== SEC-C domain-containing protein (CD630_35710), Clostridioides difficile ==

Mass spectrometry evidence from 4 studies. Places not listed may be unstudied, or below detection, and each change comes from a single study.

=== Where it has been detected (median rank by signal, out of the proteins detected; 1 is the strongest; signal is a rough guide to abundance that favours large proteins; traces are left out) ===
cultured cells — rank 180 of 1600 (3 studies, 140 to 380)
cultured cells (Clostridioides difficile with Agathobacter rectalis) — rank 220 of 1700 (1 study)

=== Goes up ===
co-culture with Agathobacter rectalis vs mono-culture, in Clostridioides difficile 630 grown anaerobically in mGAM medium: 1.9x (n=4)

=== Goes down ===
spores vs vegetative cells, in spores of Clostridioides difficile 630 vs vegetative cells of Clostridioides difficile 630 grown in culture: 2x (n=3)